Title: PRPF19 (Pre-mRNA-processing factor 19), Felis catus [A0ABI8AMM7]

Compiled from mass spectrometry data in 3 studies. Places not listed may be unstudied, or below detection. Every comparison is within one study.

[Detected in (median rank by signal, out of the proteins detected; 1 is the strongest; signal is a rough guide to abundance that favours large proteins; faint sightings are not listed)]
- oocytes	no. 960 of 3200 (1 study)
- brain	no. 710 of 1300 (1 study)
- renal medulla	no. 960 of 2400 (1 study)
- renal cortex	no. 1200 of 2600 (1 study)